**Tc00.1047053511469.40, Ubiquinol-cytochrome c reductase complex 14 kDa protein, Trypanosoma cruzi [Q4DCI8]**

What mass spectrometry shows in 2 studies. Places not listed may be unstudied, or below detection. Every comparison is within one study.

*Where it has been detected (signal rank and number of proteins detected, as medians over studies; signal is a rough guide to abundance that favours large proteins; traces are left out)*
* epimastigotes [rank 1000 of 7500 (1 study)]
* cultured cells [rank 650 of 1900 (1 study)]
* amastigotes [rank 1100 of 4700 (1 study)]
* cultured cells [rank 820 of 1900 (1 study)]
* trypomastigotes [rank 1100 of 3400 (1 study)]